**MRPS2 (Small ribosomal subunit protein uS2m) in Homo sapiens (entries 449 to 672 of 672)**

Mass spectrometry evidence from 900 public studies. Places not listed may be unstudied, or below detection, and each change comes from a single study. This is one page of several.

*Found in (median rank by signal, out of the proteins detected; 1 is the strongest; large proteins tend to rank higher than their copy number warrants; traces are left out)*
• LPS141 cells [#3300 of 6600 (1 study)]
• MEL202 R625G-DEG cells [#3600 of 7900 (1 study)]
• ovarian clear cell carcinoma cells [#3200 of 6100 (1 study)]
• kidney tubulointerstitium [#3400 of 6800 (1 study)]
• CCRF-CEM cells [#2500 of 3600 (1 study)]
• VL-17A cells [#3200 of 6100 (1 study)]
• ovarian carcinoma [#2700 of 4400 (1 study)]
• iPSC-derived astrocytes (Homo sapiens with JC polyomavirus) [#3600 of 7600 (1 study)]
• HCCLM3 cells [#3200 of 5800 (1 study)]
• neurons [#3100 of 5800 (1 study)]
• A549 cells (Homo sapiens with Simian adenovirus Y25 with Severe acute respiratory syndrome coronavirus 2) [#3300 of 6400 (1 study)]
• double-positive cells [#3100 of 5800 (1 study)]
• C-28/I2 cells [#2600 of 3800 (1 study)]
• NALM-6 cells [#3700 of 8100 (1 study)]
• neuroblastoma cells [#2600 of 3800 (1 study)]
• CD34+ bone marrow cells [#2700 of 4100 (1 study)]
• soleus muscle [#2500 of 3600 (1 study)]
• right atrial appendage [#2600 of 3900 (1 study)]
• T cells [#3000 of 5100 (3 studies, 2500 to 3300)]
• umbilical vein endothelial cells [#3200 of 5900 (3 studies, 2600 to 3400)]
• hTERT RPE-1 cells [#3600 of 7100 (3 studies, 2500 to 4400)]
• colon mucosa [#2900 of 4600 (2 studies, 2500 to 3200)]
• KGN cells [#2700 of 4100 (1 study)]
• pancreatic cancer cells [#3400 of 6300 (3 studies, 1100 to 3600)]
• bronchial epithelial cells (Homo sapiens with Severe acute respiratory syndrome-related coronavirus) [#3100 of 5400 (1 study)]
• iPSC-derived retinal pigment epithelium [#3700 of 7600 (1 study)]
• MD55A3 cells [#3700 of 7700 (1 study)]
• brain [#3100 of 5100 (3 studies, 1400 to 3500)]
• pluripotent stem cell-derived neurons [#2800 of 4100 (1 study)]
• choroid plexus organoids [#3400 of 6300 (1 study)]
• placenta barrier model [#3600 of 7000 (1 study)]
• liver [#3100 of 5100 (9 studies, middle half 2600 to 3700)]
• bronchial epithelial cells (Homo sapiens with Severe acute respiratory syndrome coronavirus 2) [#3200 of 5400 (1 study)]
• fibroblasts (Homo sapiens with Murine respirovirus) [#3700 of 7300 (1 study)]
• cancer cell lines [#3700 of 6900 (2 studies, 3300 to 4000)]
• K029A cells [#3600 of 6600 (1 study)]
• HFFF2 cells (Homo sapiens with Human betaherpesvirus 5) [#3600 of 6800 (1 study)]
• CD34+ hematopoietic stem/progenitor cells [#3700 of 7000 (1 study)]
• Hep3B2.1-7 cells [#3600 of 6600 (1 study)]
• primary hepatocytes [#3300 of 5400 (2 studies, 3200 to 3300)]
• pancreatic stroma [#3300 of 5300 (1 study)]
• breast [#3600 of 6600 (2 studies, 3500 to 3800)]
• dermal lymphatic endothelial cells [#3100 of 4600 (1 study)]
• OPM-2 cells [#4100 of 8100 (1 study)]
• Hs 578T cells [#3400 of 5600 (2 studies, 3200 to 3600)]
• LM2 cells [#3900 of 7400 (1 study)]
• HEK293A cells [#3000 of 4400 (1 study)]
• hippocampus [#3300 of 5300 (1 study)]
• HFFF-TERT fibroblasts (Homo sapiens with Human betaherpesvirus 5) [#4000 of 7800 (1 study)]
• colorectal cancer organoids [#3600 of 6200 (3 studies, 750 to 4300)]
• endothelial cells [#3000 of 4300 (1 study)]
• LM3 cells [#3400 of 5300 (1 study)]
• KBM-7 cells [#4000 of 7500 (1 study)]
• dentate gyrus [#3300 of 4900 (1 study)]
• temporal cortex [#3400 of 5300 (1 study)]
• melanoma [#4000 of 7300 (3 studies, 2400 to 4100)]
• coronary artery endothelial cells [#3300 of 4800 (1 study)]
• synovial fibroblasts [#3700 of 6000 (1 study)]
• urothelial cells (Homo sapiens with BK polyomavirus) [#4100 of 7500 (1 study)]
• blastocyst [#3600 of 5800 (1 study)]
• differentiated neural progenitor cells [#3700 of 5900 (1 study)]
• prefrontal cortex [#4400 of 8500 (1 study)]
• urothelial cells [#4200 of 7500 (1 study)]
• cortical organoids [#3400 of 4900 (3 studies, 3000 to 3600)]
• hepatic stellate cells [#3900 of 6400 (1 study)]
• BJ-5ta cells [#3900 of 6400 (1 study)]
• CD4+CCR6+ T cells [#3500 of 5000 (1 study)]
• naive T cells [#3600 of 5400 (1 study)]
• HFFF2 cells [#4000 of 6700 (1 study)]
• HPAC cells [#3900 of 6100 (1 study)]
• A375R cells [#3700 of 5600 (1 study)]
• GP2d cells [#3900 of 6200 (1 study)]
• pancreatic tumor [#4500 of 8200 (2 studies, 3400 to 5700)]
• head and neck squamous cell carcinoma tumor [#4800 of 9200 (1 study)]
• TIG-3 cells [#4100 of 6700 (1 study)]
• CA1 region of hippocampus [#3700 of 5300 (1 study)]
• RC-K8 cells [#4500 of 7800 (1 study)]
• substantia nigra [#3700 of 5200 (1 study)]
• intestinal epithelial cell monolayers [#3700 of 5500 (1 study)]
• iPSC-derived midbrain progenitor cells [#4200 of 6700 (1 study)]
• fibroblasts (Homo sapiens with human cytomegalovirus) [#4200 of 6600 (1 study)]
• iPSC-derived neuronal cells [#4600 of 7600 (1 study)]
• retinal pigment epithelium [#4500 of 7100 (1 study)]
• COR-L24 cells [#5000 of 8500 (1 study)]
• T-ALL cells [#4700 of 7500 (1 study)]
• JJN-3 cells [#5100 of 8400 (1 study)]
• renal proximal tubular epithelial cells [#4800 of 7500 (1 study)]
• renal proximal tubular epithelial cells (Homo sapiens with BK polyomavirus) [#4800 of 7500 (1 study)]
• THP-1 macrophages (Homo sapiens with Vaccinia virus) [#4700 of 7200 (1 study)]
• mesangial cells [#4600 of 6800 (1 study)]
• NCI-H1568 cells [#4800 of 7200 (1 study)]
• articular chondrocytes [#4800 of 7200 (1 study)]
• lentoid bodies [#5500 of 8700 (1 study)]
• NCI-H929 cells [#5600 of 8500 (1 study)]

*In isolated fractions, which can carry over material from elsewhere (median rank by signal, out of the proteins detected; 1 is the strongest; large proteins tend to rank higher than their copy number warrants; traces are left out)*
• K562 cells, mitochondria soluble fraction [#170 of 2200 (1 study)]
• HEK293T cells, mitoribosomes [#90 of 580 (1 study)]
• K562 cells, mitochondria [#300 of 3100 (1 study)]
• KE-37 cells, centrosomes [#330 of 3000 (1 study)]
• HEK293T cells, mitochondria [#360 of 2800 (3 studies, 230 to 450)]
• HAP1 cells, mitochondria [#390 of 2700 (1 study)]
• induced pluripotent stem cells, mitochondria-enriched membranes [#450 of 3300 (1 study)]
• PC-3 cells, membranes [#580 of 4600 (1 study)]
• HEK293 cells, polysome fractions 9-10 [#510 of 2900 (1 study)]
• U2OS cells, mitochondria-enriched membranes [#600 of 3900 (1 study)]
• SH-SY5Y cells, mitochondria [#560 of 3000 (1 study)]
• IMR-90 cells, insoluble fraction [#890 of 7300 (1 study)]
• HEK293 cells, mitochondria [#800 of 5200 (4 studies, 590 to 900)]
• HEK293F cells, microsomes [#710 of 3500 (1 study)]
• HEK293 cells, polysome fractions 11-20 [#590 of 2300 (1 study)]
• H1299 cells, nuclear inclusions [#710 of 3300 (1 study)]
• HEK293 cells, nucleoplasm [#810 of 4000 (1 study)]
• MOLM-13 cells, mitochondria [#600 of 2100 (1 study)]
• HCT116 cells, nucleus [#1000 of 4100 (2 studies)]
• U2OS cells, mitochondrial membranes [#980 of 3600 (1 study)]
• BLaER1 cells, chromatin [#1300 of 4800 (1 study)]
• HEK293 cells, soluble fraction [#1200 of 4200 (1 study)]
• K562 cells, NP-40-soluble fraction [#1500 of 5400 (1 study)]
• engineered vascular tissue, ECM-enriched extract (guanidine) [#1800 of 7800 (1 study)]
• LAPC-4 cells, extracellular vesicles [#1600 of 5600 (1 study)]
• glioblastoma cells, mitochondria-associated membranes [#1900 of 7500 (1 study)]
• engineered vascular tissue, soluble extract [#2200 of 8100 (1 study)]

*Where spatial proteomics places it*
• mitochondrion [U2OS cells, Flp-In 293 cells, MRC-5 cells, fibroblasts, HEK293 cells, THP-1 cells, iNeurons, iPSC-CMs, A549 cells]

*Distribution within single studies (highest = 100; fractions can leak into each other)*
• embryonic stem cells 100, embryoid bodies 69, foreskin fibroblasts 56
• RS4;11 cells cell surface 100, EBV B lymphoblastoid cells cell surface 62, BV-173 cells cell surface 50, SEM cells cell surface 50, down to BEL-1 cells cell surface 25
• HL-60 cells 100, PLB-985 cells 63, SD-1 cells 58, KG-1 cells 54, down to HEL92.1.7 cells 29
• KYSE-270 cells 100, SU.86.86 cells 99, TT cells 46, COR-L24 cells 16
• HepG2 cells 100, HuH-6 cells 85, PH5CH hepatocytes 84, HuH-1 cells 70, down to Hep3B cells 48
• Panc 10.05 cells 100, PANC-1 cells 89, MIA PaCa-2 cells 79, SW1990 cells 71, down to HPAC cells 32
• PH5CM-LTb1 cells 100, PH5CH-LTm cells 89, HepG2 cells 70, Huh-6 cells 60, down to Hep3B cells 33
• astrocytes membranes 100, GIN28 cells membranes 44, GIN8 cells membranes 35, GIN31 cells membranes 24
• IGROV1 cells 100, KURAMOCHI cells 96, ES-2 cells 93, JHOC-5 cells 93, down to SK-OV-3 cells 46
• MCF10A cells 100, MDA-MB-231 cells 32, BT-549 cells 21
• fractions of HEK293T cells: whole 100, REEP5-positive ER membrane vesicles 44, microsomes 44
• fractions of HEK293T cells: whole 100, SEC61b-positive ER membrane vesicles 41, microsomes 36
• fractions of MDA-MB-231 cells: motile vesicles 100, blebbisomes 68, large extracellular vesicles 21, small extracellular vesicles 3

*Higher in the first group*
• EBV infection (2 days) vs uninfected — primary B cells isolated from human peripheral blood and cultured — 1.4× (n=3)
• EBV infection (4 days) vs uninfected — primary B cells isolated from human peripheral blood and cultured — 1.7× (n=3)
• EBV infection (7 days) vs uninfected — primary B cells isolated from human peripheral blood and cultured — 1.7× (n=3)
• EBV infection (14 days) vs uninfected — primary B cells isolated from human peripheral blood and cultured — 1.5× (n=3)
• EBV infection (28 days) vs uninfected — primary B cells isolated from human peripheral blood and cultured — 1.5× (n=3)
• adipogenic differentiation (14 days) vs undifferentiated — human bone marrow-derived mesenchymal stromal cells expanded in culture — 2.2× (n=5)
• 96 h after BCR stimulation vs before stimulation — primary chronic lymphocytic leukemia B cells from peripheral blood of patients, cultured ex vivo — 1.9× (n=6)
• 60 days of differentiation vs undifferentiated stem cells — human neocortex-derived neuroepithelial stem cell cultures — 1.9× (n=3)
• 90 days of differentiation vs undifferentiated stem cells — human neocortex-derived neuroepithelial stem cell cultures — 2.1× (n=3)
• rosiglitazone vs solvent control — adipocytes differentiated in culture from stromal vascular fraction cells of human subcutaneous adipose tissue — 2.1× (n=7)
• serum-free substitute vs fetal bovine serum at seeding, 3 weeks culture — 3D spheroids of primary human hepatocytes — 1.9× (n=4)
• HCMV infection (72 h) vs mock, in wild-type cells — human HFF-1 foreskin fibroblasts — 1.8× (n=4)
• narciclasine (24 h) vs DMSO — human HMC3 microglial cells — 1.6× (n=3)
• iPSC 201B7 vs parental dermal fibroblasts — human induced pluripotent stem cells 201B7 vs human dermal fibroblasts HDF1388 in culture — 1.8× (n=3)
• day 60 vs day 5 of maturation, wild type — human iPSC-derived cardiomyocytes — 2.2× (n=3)
• day 60 vs day 5 of maturation, cTnC D65A mutant — human iPSC-derived cardiomyocytes — 4.1× (n=3)
• day 3 vs day 0 of doxycycline-induced NGN3 differentiation — human NGN3-inducible iPSC-derived neurons (NGN3m line) differentiated in culture — quantified only in Day 3 (n=3)
• day 17 of differentiation vs day 0 iPSCs — human Ff-I01 iPSCs differentiated into hepatocyte-like cells in 2D culture — 1.7× (n=2)
• hepatocellular carcinoma tumor vs adjacent non-tumor tissue — liver tissue from patients with hepatocellular carcinoma — 2× (n=124)
• hepatocellular carcinoma vs intrahepatic cholangiocarcinoma on normal liver — fresh-frozen tumour tissue from patients with liver or bile duct cancers — 5× (n=6)
• hepatocellular carcinoma tumor vs matched adjacent non-tumor tissue — liver tissue of hepatocellular carcinoma patients — 2.5× (n=8)
• hepatocellular carcinoma tumor vs adjacent non-tumorous liver — immune cell-depleted cell pellets (tumor, hepatocyte and stromal cells) from liver tissue of patients with hepatocellular carcinoma — 2.2× (n=29)
• E14 (1 µM, 18 h) vs DMSO — human MM.1S multiple myeloma cells — 1.7× (n=4)
• long-term endurance training vs untrained, in men — vastus lateralis skeletal muscle of adult men — 1.3× (n=9)
• 2 days after wounding vs 1 day after wounding — full-thickness skin biopsies from leg wounds of healthy older adults — 3.4× (n=14)
• 7 days after wounding vs 1 day after wounding — full-thickness skin biopsies from leg wounds of healthy older adults — 4.3× (n=14)

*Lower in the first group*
• PeS-9 (4 µM, 48 h) vs DMSO vehicle — human 22Rv1 prostate cancer cells — 2.4× (n=3)
• LPS (24 h) vs untreated — differentiated polarized monolayers of human ARPE-19 cells — 1.8× (n=3)
• BT-549 triple-negative breast cancer cells vs non-tumorigenic MCF-10A cells — human BT-549 breast cancer cells vs human MCF-10A breast epithelial cells — 4.5× (n=9)
• IMT1 (48 h) vs untreated — cultured human cancer cells — 2.2× (n=5)
• IMT1 (96 h) vs untreated — cultured human cancer cells — 3.3× (n=5)
• hESC-macrophage engraftment vs no macrophages, day 3 — engineered cardiac microtissues from human embryonic stem cell-derived cardiomyocytes and fibroblasts — 1.7× (n=7)
• day 43 vs day 0 of differentiation — human cerebral organoids derived from stem cells — 1.5× (n=4)
• day 70 vs day 0 of differentiation — human cerebral organoids derived from stem cells — 1.4× (n=4)
• day 120 vs day 0 of differentiation — human cerebral organoids derived from stem cells — 1.5× (n=4)
• covalent PIN1 inhibitor CL41 vs DMSO — cultured human cells — 1.4× (n=2)
• GC7 vs untreated — human DU145 prostate cancer cells — 3.9× (n=3)
• embryoid bodies vs iPSCs — embryoid bodies differentiated from human hi12 iPSCs vs human hi12 induced pluripotent stem cells — 1.3× (n=3)
• embryoid body differentiation vs undifferentiated stem cells — embryoid bodies differentiated from human H9 embryonic stem cells vs human H9 embryonic stem cells — 1.5× (n=3)
• embryoid body differentiation vs undifferentiated stem cells — embryoid bodies differentiated from human HS980 embryonic stem cells vs human HS980 embryonic stem cells — 1.3× (n=3)
• MRPS27 knockout vs wild type — human HEK293 cells — 2× (n=4)
• MFN2 knockout vs wild type — human HEK293 cells — 1.6× (n=5)
• COX6B1 knockout vs wild type — human HEK293 cells — 2.2× (n=3)
• ATP5F1B knockout vs wild type — human HEK293 cells — 2× (n=3)
• doxycycline-induced SPG7 E409Q vs uninduced (DMSO) — human HEK cells with inducible His-tagged SPG7 — 1.7× (n=5)
• chronic heat stress 39 °C for 4 days vs 37 °C, Hsp90α knockout — human HEK293T cells — 1.9× (n=3)
• chronic heat stress 39 °C for 4 days vs 37 °C, Hsp90β knockout — human HEK293T cells — 1.8× (n=3)
• HNF4A DNA-binding domain deletion vs wild type, at day 9 — hepatic progenitor cells (day 9 of differentiation) derived from human embryonic stem cells — 1.8× (n=4)
• HNF4A SUMO consensus motif mutant (K365R, D367A) vs wild type, at day 9 — hepatic progenitor cells (day 9 of differentiation) derived from human embryonic stem cells — 1.7× (n=4)
• elesclomol with CuCl2 vs vehicle (DMSO) — human HT-1080 fibrosarcoma cells — 1.5× (n=3)
• 25 µM mitragynine (24 h) vs DMSO vehicle — human HT-29 colorectal adenocarcinoma cells — 1.7× (n=5)
• 50 µM mitragynine (24 h) vs DMSO vehicle — human HT-29 colorectal adenocarcinoma cells — 1.8× (n=5)
• day 7 vs day 0 of differentiation — human imBMEP-A immortalized bone marrow erythroid progenitor cells — 4.9× (n=8)
• day 6 vs day 0 of neuronal differentiation — H9 human embryonic stem cells differentiating into induced neurons by NGN2 induction — 1.3× (n=2)
• day 8 vs day 0 of neuronal differentiation — H9 human embryonic stem cells differentiating into induced neurons by NGN2 induction — 1.5× (n=2)
• day 10 vs day 0 of neuronal differentiation — H9 human embryonic stem cells differentiating into induced neurons by NGN2 induction — 1.6× (n=2)
• day 12 vs day 0 of neuronal differentiation — H9 human embryonic stem cells differentiating into induced neurons by NGN2 induction — 1.7× (n=2)
• 9 days of differentiation vs undifferentiated iPSCs — human iPSC-derived NGN2-induced glial-free excitatory neurons (igNeurons) differentiated from iPSCs — 2.8× (n=3)
• day 40 neurons vs undifferentiated iPSCs — human iPSC-derived NGN2-induced glial-free excitatory neurons (igNeurons) differentiated from iPSCs — 1.6× (n=3)
• CTL019 CAR-T cells (3 days) vs no CAR-T cells, non-targeting control — human JeKo-1 mantle cell lymphoma cells with CRISPR activation — 1.6× (n=3)
• day 15 of differentiation vs day 0, wild type — human LUHMES cells differentiated towards neurons in culture — 2× (n=3)
• classical Hodgkin lymphoma cells vs germinal centre B cells — laser-microdissected cells from FFPE lymph node tissue of a patient with composite lymphoma — quantified only in Germinal centre (n=4, technical repeats)
• long-term estrogen-deprived (LTED) vs parental, both serum-starved and unstimulated — human MCF7 breast cancer cells — 1.6× (n=3)
• TR-57 (150 nM, 48 h) vs DMSO vehicle — human MDA-MB-231 triple-negative breast cancer cells — 5.4× (n=11)
• MDA-MB-231 triple-negative breast cancer cells vs non-tumorigenic MCF-10A cells — human MDA-MB-231 breast cancer cells vs human MCF-10A breast epithelial cells — 3.1× (n=9)
• CPYPP (10 µM, 24 h) vs untreated — human MDA-MB-435 cells — 1.7× (n=2)
• BCL2 inhibitor (72 h) vs DMSO — human high-grade serous ovarian cancer cells — 2.4× (n=3)
• 5 uM brequinar (7 days) vs DMSO — human PaTu-8902 pancreatic cancer cells — 1.4× (n=3)
• cisplatin-induced drug-resistant cells vs parental — single human PC3 prostate cancer cells — 1.7× (n=72)
• day 3 vs day 0 of neuronal induction, 2D culture — human ReNcell neural stem cells differentiated into neurons — 1.5× (n=2)
• day 8 vs day 0 of neuronal induction, 2D culture — human ReNcell neural stem cells differentiated into neurons — 1.7× (n=2)
• day 18 vs day 0 of neuronal induction, 2D culture — human ReNcell neural stem cells differentiated into neurons — 1.4× (n=2)
• CTCF degradation by IAA (48 h) vs untreated — human SEM B-cell acute lymphoblastic leukemia cells carrying an auxin-inducible degron on CTCF — 1.5× (n=3)
• 10 µM TBBPA vs DMSO (8 days) — in vitro differentiated human SGBS adipocytes — 1.6× (n=4)
• prostratin vs untreated — human U1 promonocytic cells latently infected with HIV-1 — 1.5× (n=3)
• DON vs untreated — human U1 promonocytic cells latently infected with HIV-1 — 1.4× (n=3)
• DON plus prostratin vs untreated — human U1 promonocytic cells latently infected with HIV-1 — 1.4× (n=3)

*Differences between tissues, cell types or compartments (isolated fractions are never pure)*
• membrane/organelle fraction vs cytosol, resting cells — Homo sapiens CD4+ T cells — 3.4× higher (n=3)
• fibroblasts vs iPSCs — Homo sapiens — 1.5× lower (n=3)
• foreskin fibroblasts vs H9 embryonic stem cells — Homo sapiens — 1.8× lower (n=3)
• foreskin fibroblasts vs HS980 embryonic stem cells — Homo sapiens — 1.7× lower (n=3)
• nuclear vs cytoplasmic fraction, mock-infected — Homo sapiens foreskin fibroblasts — 3.7× lower (n=3)
• nuclear fraction vs cytoplasmic fraction — Homo sapiens HEK293F cells — 1.7× higher (n=4)
• microsomes vs cell lysate — human HEK293T cells expressing cleavable epitope-tagged REEP5 — 2.4× lower (n=3)
• microsomes vs cell lysate — human HEK293T cells expressing cleavable epitope-tagged SEC61b — 2.6× lower (n=3)
• HLE cells vs PH5CH hepatocytes — Homo sapiens — 1.7× lower (n=3)
• neurites vs somata, wild-type ZNF804A — Homo sapiens iPSC-derived cortical neurons — 1.9× lower (n=5)
• MoVes vs small EVs — extracellular vesicles from human MDA-MB-231 breast cancer cells — 33× higher (n=3)
• hSYN1::dTomato+ neurons vs SOX2::EGFP+ progenitors at day 90 — Homo sapiens — 1.4× higher (n=3)